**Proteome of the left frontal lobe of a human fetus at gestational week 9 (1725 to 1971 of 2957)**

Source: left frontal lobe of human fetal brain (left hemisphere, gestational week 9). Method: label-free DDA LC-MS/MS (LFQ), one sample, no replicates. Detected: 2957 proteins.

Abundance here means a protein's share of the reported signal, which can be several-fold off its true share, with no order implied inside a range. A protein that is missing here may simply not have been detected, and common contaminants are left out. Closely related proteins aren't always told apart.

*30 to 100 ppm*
symbol	protein id	name
ABCF1	Q8NE71	ATP-binding cassette sub-family F member 1
ACACA	Q13085	Acetyl-CoA carboxylase 1
ACYP1	P07311	Acylphosphatase-1
ADK	P55263	Adenosine kinase
AGK	Q53H12	Acylglycerol kinase, mitochondrial
APOO	Q9BUR5	MICOS complex subunit MIC26
AQR	O60306	RNA helicase aquarius
ARHGEF7	Q14155	Rho guanine nucleotide exchange factor 7
ARID1A	O14497	AT-rich interactive domain-containing protein 1A
ARL8A	Q96BM9	ADP-ribosylation factor-like protein 8A
ARVCF	O00192	Splicing regulator ARVCF
ASMTL	O95671	Probable bifunctional dTTP/UTP pyrophosphatase/methyltransferase protein
ASPH	Q12797	Aspartyl/asparaginyl beta-hydroxylase
ATAD3A	Q9NVI7	ATPase family AAA domain-containing protein 3A
ATG4B	Q9Y4P1	Cysteine protease ATG4B
BAG6	P46379	Large proline-rich protein BAG6
BAIAP2	Q9UQB8	BAR/IMD domain-containing adapter protein 2
BDH2	Q9BUT1	Dehydrogenase/reductase SDR family member 6
BGN	P21810	Biglycan
BID	P55957	BH3-interacting domain death agonist
C12orf57	Q99622	Protein C10
CADM3	Q8N126	Cell adhesion molecule 3
CAMK2B	Q13554	Calcium/calmodulin-dependent protein kinase type II subunit beta
CARM1	Q86X55	Histone-arginine methyltransferase CARM1
CARS1	P49589	Cysteine--tRNA ligase, cytoplasmic
CCDC6	Q16204	Coiled-coil domain-containing protein 6
CDK2	P24941	Cyclin-dependent kinase 2
CDKN2AIP	Q9NXV6	CDKN2A-interacting protein
CEND1	Q8N111	Cell cycle exit and neuronal differentiation protein 1
CHMP1A	Q9HD42	Charged multivesicular body protein 1a
CHMP4A	Q9BY43	Charged multivesicular body protein 4a
CLPP	Q16740	ATP-dependent Clp protease proteolytic subunit, mitochondrial
CLSTN1	O94985	Calsyntenin-1
CMBL	Q96DG6	Carboxymethylenebutenolidase homolog
CNOT1	A5YKK6	CCR4-NOT transcription complex subunit 1
COL4A2	P08572	Collagen alpha-2(IV) chain
COPE	O14579	Coatomer subunit epsilon
COPS2	P61201	COP9 signalosome complex subunit 2
CORO1B	Q9BR76	Coronin-1B
CORO7	P57737	Coronin-7
CPSF3	Q9UKF6	Cleavage and polyadenylation specificity factor subunit 3
CRYGD	P07320	Gamma-crystallin D
CTSB	P07858	Cathepsin B
CTSC	P53634	Dipeptidyl peptidase 1
CUL4B	Q13620	Cullin-4B
CWC15	Q9P013	Spliceosome-associated protein CWC15 homolog
CYCS	P99999	Cytochrome c
CYFIP2	Q96F07	Cytoplasmic FMR1-interacting protein 2
CYP51A1	Q16850	Lanosterol 14-alpha demethylase
CYRIA	Q9H0Q0	CYFIP-related Rac1 interactor A
DCK	P27707	Deoxycytidine kinase
DHCR7	Q9UBM7	7-dehydrocholesterol reductase
DLGAP4	Q9Y2H0	Disks large-associated protein 4
DMAP1	Q9NPF5	DNA methyltransferase 1-associated protein 1
EFL1	Q7Z2Z2	Elongation factor-like GTPase 1
EIF2B1	Q14232	Translation initiation factor eIF2B subunit alpha
ERGIC1	Q969X5	Endoplasmic reticulum-Golgi intermediate compartment protein 1
ERLIN1	O75477	Erlin-1
ERO1A	Q96HE7	ERO1-like protein alpha
FADS2	O95864	Acyl-CoA 6-desaturase
FAF2	Q96CS3	FAS-associated factor 2
FAM107B	Q9H098	Protein FAM107B
FAM98A	Q8NCA5	Protein FAM98A
FARP1	Q9Y4F1	FERM, ARHGEF and pleckstrin domain-containing protein 1
FIP1L1	Q6UN15	Pre-mRNA 3'-end-processing factor FIP1
FKBP10	Q96AY3	Peptidyl-prolyl cis-trans isomerase FKBP10
FKBP8	Q14318	Peptidyl-prolyl cis-trans isomerase FKBP8
FLOT1	O75955	Flotillin-1
FMNL2	Q96PY5	Formin-like protein 2
FOXG1	P55316	Forkhead box protein G1
FSD1	Q9BTV5	Fibronectin type III and SPRY domain-containing protein 1
FSD1L	Q9BXM9	FSD1-like protein
FTO	Q9C0B1	Alpha-ketoglutarate-dependent dioxygenase FTO
FXYD6	Q9H0Q3	FXYD domain-containing ion transport regulator 6
FYTTD1	Q96QD9	UAP56-interacting factor
G6PD	P11413	Glucose-6-phosphate 1-dehydrogenase
GATM	P50440	Glycine amidinotransferase, mitochondrial
GC	P02774	Vitamin D-binding protein
GDAP1	Q8TB36	Ganglioside-induced differentiation-associated protein 1
GGA1	Q9UJY5	ADP-ribosylation factor-binding protein GGA1
GLRX5	Q86SX6	Glutaredoxin-related protein 5, mitochondrial
GNAI1	P63096	Guanine nucleotide-binding protein G(i) subunit alpha-1
GNG8	Q9UK08	Guanine nucleotide-binding protein G(I)/G(S)/G(O) subunit gamma-8
GNL1	P36915	Guanine nucleotide-binding protein-like 1
GSK3A	P49840	Glycogen synthase kinase-3 alpha
GSR	P00390	Glutathione reductase, mitochondrial
GSTO1	P78417	Glutathione S-transferase omega-1
HDDC2	Q7Z4H3	5'-deoxynucleotidase HDDC2
HEBP1	Q9NRV9	Heme-binding protein 1
HEBP2	Q9Y5Z4	Heme-binding protein 2
HMGN5	P82970	High mobility group nucleosome-binding domain-containing protein 5
HPRT1	P00492	Hypoxanthine-guanine phosphoribosyltransferase
HSPA4L	O95757	Heat shock 70 kDa protein 4L
IGLC3/IGLC2/IGLC1/…	P0DOY3	Immunoglobulin lambda constant 3
IRF2BP2	Q7Z5L9	Interferon regulatory factor 2-binding protein 2
IRF2BPL	Q9H1B7	Probable E3 ubiquitin-protein ligase IRF2BPL
IVD	P26440	Isovaleryl-CoA dehydrogenase, mitochondrial
IWS1	Q96ST2	Protein IWS1 homolog
KDM3B	Q7LBC6	Lysine-specific demethylase 3B
KIF21B	O75037	Kinesin-like protein KIF21B
KPNA6	O60684	Importin subunit alpha-7
LAMTOR1	Q6IAA8	Ragulator complex protein LAMTOR1
LDB1	Q86U70	LIM domain-binding protein 1
LMAN2L	Q9H0V9	VIP36-like protein
LRRC40	Q9H9A6	Leucine-rich repeat-containing protein 40
LSAMP	Q13449	Limbic system-associated membrane protein
LSM14A	Q8ND56	Protein LSM14 homolog A
LSS	P48449	Lanosterol synthase
LUC7L	Q9NQ29	Putative RNA-binding protein Luc7-like 1
MAP7D1	Q3KQU3	MAP7 domain-containing protein 1
MAPRE3	Q9UPY8	Microtubule-associated protein RP/EB family member 3
MBOAT7	Q96N66	Membrane-bound acylglycerophosphatidylinositol O-acyltransferase MBOAT7
MDC1	Q14676	Mediator of DNA damage checkpoint protein 1
MECP2	P51608	Methyl-CpG-binding protein 2
MEIS2/MEIS1	O14770	Homeobox protein Meis2
MEX3D	Q86XN8	RNA-binding protein MEX3D
NAA10	P41227	N-alpha-acetyltransferase 10
NCS1	P62166	Neuronal calcium sensor 1
NDUFB3	O43676	NADH dehydrogenase [ubiquinone] 1 beta subcomplex subunit 3
NDUFB4	O95168	NADH dehydrogenase [ubiquinone] 1 beta subcomplex subunit 4
NDUFB7	P17568	NADH dehydrogenase [ubiquinone] 1 beta subcomplex subunit 7
NDUFB9	Q9Y6M9	NADH dehydrogenase [ubiquinone] 1 beta subcomplex subunit 9
NDUFS2	O75306	NADH dehydrogenase [ubiquinone] iron-sulfur protein 2, mitochondrial
NDUFS8	O00217	NADH dehydrogenase [ubiquinone] iron-sulfur protein 8, mitochondrial
NFASC	O94856	Neurofascin
NOMO3/NOMO1/NOMO2	P69849	BOS complex subunit NOMO3
NPTN	Q9Y639	Neuroplastin
NSDHL	Q15738	Sterol-4-alpha-carboxylate 3-dehydrogenase, decarboxylating
NTPCR	Q9BSD7	Cancer-related nucleoside-triphosphatase
NUP133	Q8WUM0	Nuclear pore complex protein Nup133
NUP205	Q92621	Nuclear pore complex protein Nup205
NUP35	Q8NFH5	Nucleoporin NUP35
NUP50	Q9UKX7	Nuclear pore complex protein Nup50
NUP62	P37198	Nuclear pore glycoprotein p62
OGDH	Q02218	2-oxoglutarate dehydrogenase complex component E1
OGT	O15294	UDP-N-acetylglucosamine--peptide N-acetylglucosaminyltransferase 110 kDa subunit
OPA1	O60313	Dynamin-like GTPase OPA1, mitochondrial
OSBP	P22059	Oxysterol-binding protein 1
PAXX	Q9BUH6	Protein PAXX
PBX1/PBX2	P40424	Pre-B-cell leukemia transcription factor 1
PDE1A	P54750	Dual specificity calcium/calmodulin-dependent 3',5'-cyclic nucleotide phosphodiesterase 1A
PDS5A	Q29RF7	Sister chromatid cohesion protein PDS5 homolog A
PGAP1	Q75T13	GPI inositol-deacylase
PHF2	O75151	Lysine-specific demethylase PHF2
PLAA	Q9Y263	Phospholipase A-2-activating protein
PLPP3	O14495	Phospholipid phosphatase 3
POFUT1	Q9H488	GDP-fucose protein O-fucosyltransferase 1
POLD1	P28340	DNA polymerase delta catalytic subunit
POR	P16435	NADPH--cytochrome P450 reductase
PPIF	P30405	Peptidyl-prolyl cis-trans isomerase F, mitochondrial
PPIG	Q13427	Peptidyl-prolyl cis-trans isomerase G
PPIH	O43447	Peptidyl-prolyl cis-trans isomerase H
PPIL3	Q9H2H8	Peptidyl-prolyl cis-trans isomerase-like 3
PPME1	Q9Y570	Protein phosphatase methylesterase 1
PPP3CB	P16298	Serine/threonine-protein phosphatase 2B catalytic subunit beta isoform
PPP6C	O00743	Serine/threonine-protein phosphatase 6 catalytic subunit
PRKAR1A	P10644	cAMP-dependent protein kinase type I-alpha regulatory subunit
PRMT5	O14744	Protein arginine N-methyltransferase 5
PRP4K	Q13523	Serine/threonine-protein kinase PRP4 homolog
PRPF3	O43395	U4/U6 small nuclear ribonucleoprotein Prp3
PRPF38A	Q8NAV1	Pre-mRNA-splicing factor 38A
PRPF4	O43172	U4/U6 small nuclear ribonucleoprotein Prp4
PRR36	Q9H6K5	Proline-rich protein 36
PSMD8	P48556	26S proteasome non-ATPase regulatory subunit 8
PTPA	Q15257	Serine/threonine-protein phosphatase 2A activator
PTPN11	Q06124	Tyrosine-protein phosphatase non-receptor type 11
PUM1	Q14671	Pumilio homolog 1
PYCR1	P32322	Pyrroline-5-carboxylate reductase 1, mitochondrial
QRICH1	Q2TAL8	Transcriptional regulator QRICH1
RAB3GAP1	Q15042	Rab3 GTPase-activating protein catalytic subunit
RABGAP1	Q9Y3P9	Rab GTPase-activating protein 1
RAD23A	P54725	UV excision repair protein RAD23 homolog A
RBM17	Q96I25	Splicing factor 45
RBM42	Q9BTD8	RNA-binding protein 42
RBM4B	Q9BQ04	RNA-binding protein 4B
RER1	O15258	Protein RER1
RFC4	P35249	Replication factor C subunit 4
RHOG	P84095	Rho-related GTP-binding protein RhoG
RIDA	P52758	2-iminobutanoate/2-iminopropanoate deaminase
RNASEH2B	Q5TBB1	Ribonuclease H2 subunit B
RNF2	Q99496	E3 ubiquitin-protein ligase RING2
RNPEP	Q9H4A4	Aminopeptidase B
SAFB2	Q14151	Scaffold attachment factor B2
SARM1	Q6SZW1	NAD(+) hydrolase SARM1
SCRIB	Q14160	Protein scribble homolog
SEC62	Q99442	Translocation protein SEC62
SEH1L	Q96EE3	Nucleoporin SEH1
SERPINC1	P01008	Antithrombin-III
SGPL1	O95470	Sphingosine-1-phosphate lyase 1
SH3GLB1	Q9Y371	Endophilin-B1
SH3GLB2	Q9NR46	Endophilin-B2
SLC25A1	P53007	Tricarboxylate transport protein, mitochondrial
SLC2A1	P11166	Solute carrier family 2, facilitated glucose transporter member 1
SLC35F1	Q5T1Q4	Solute carrier family 35 member F1
SLC7A1	P30825	High affinity cationic amino acid transporter 1
SLC7A5	Q01650	Large neutral amino acids transporter small subunit 1
SNX1	Q13596	Sorting nexin-1
SNX27	Q96L92	Sorting nexin-27
SPAG9	O60271	C-Jun-amino-terminal kinase-interacting protein 4
SPCS1	Q9Y6A9	Signal peptidase complex subunit 1
SPIN1	Q9Y657	Spindlin-1
SRGAP2	O75044	SLIT-ROBO Rho GTPase-activating protein 2
SRGAP3	O43295	SLIT-ROBO Rho GTPase-activating protein 3
SRSF10	O75494	Serine/arginine-rich splicing factor 10
STAM	Q92783	Signal transducing adapter molecule 1
STRN	O43815	Striatin
STT3B	Q8TCJ2	Dolichyl-diphosphooligosaccharide--protein glycosyltransferase subunit STT3B
SUCLG2	Q96I99	Succinate--CoA ligase [GDP-forming] subunit beta, mitochondrial
SUMO1/SUMO1P1	P63165	Small ubiquitin-related modifier 1
SUPT5H	O00267	Transcription elongation factor SPT5
TAGLN	Q01995	Transgelin
TBC1D24	Q9ULP9	TBC1 domain family member 24
TERF2IP	Q9NYB0	Telomeric repeat-binding factor 2-interacting protein 1
TFCP2	Q12800	Alpha-globin transcription factor CP2
THOC3	Q96J01	THO complex subunit 3
THSD7A	Q9UPZ6	Thrombospondin type-1 domain-containing protein 7A
TIMM44	O43615	Mitochondrial import inner membrane translocase subunit TIM44
TIMM9	Q9Y5J7	Mitochondrial import inner membrane translocase subunit Tim9
TMA16	Q96EY4	Translation machinery-associated protein 16
TMEM201	Q5SNT2	Transmembrane protein 201
TMEM35A	Q53FP2	Novel acetylcholine receptor chaperone
TMEM97	Q5BJF2	Sigma intracellular receptor 2
TNKS1BP1	Q9C0C2	182 kDa tankyrase-1-binding protein
TNPO2	O14787	Transportin-2
TTC5	Q8N0Z6	Tetratricopeptide repeat protein 5
TYMS	P04818	Thymidylate synthase
U2SURP	O15042	U2 snRNP-associated SURP motif-containing protein
UBE2R2	Q712K3	Ubiquitin-conjugating enzyme E2 R2
UFD1	Q92890	Ubiquitin recognition factor in ER-associated degradation protein 1
UHRF1	Q96T88	E3 ubiquitin-protein ligase UHRF1
UMPS	P11172	Uridine 5'-monophosphate synthase
UPF1	Q92900	Regulator of nonsense transcripts 1
UPF3B	Q9BZI7	Regulator of nonsense transcripts 3B
USP9X	Q93008	Ubiquitin carboxyl-terminal hydrolase 9X
VANGL2	Q9ULK5	Vang-like protein 2
VPS16	Q9H269	Vacuolar protein sorting-associated protein 16 homolog
VPS25	Q9BRG1	Vacuolar protein-sorting-associated protein 25
VTN	P04004	Vitronectin
WASL	O00401	Actin nucleation-promoting factor WASL
WDR77	Q9BQA1	Methylosome protein WDR77
WTAP	Q15007	Pre-mRNA-splicing regulator WTAP
XPO5	Q9HAV4	Exportin-5
ZC3H14	Q6PJT7	Zinc finger CCCH domain-containing protein 14
ZC3H4	Q9UPT8	Zinc finger CCCH domain-containing protein 4
ZCCHC3	Q9NUD5	Zinc finger CCHC domain-containing protein 3
ZNF638	Q14966	Zinc finger protein 638
ZRANB2	O95218	Zinc finger Ran-binding domain-containing protein 2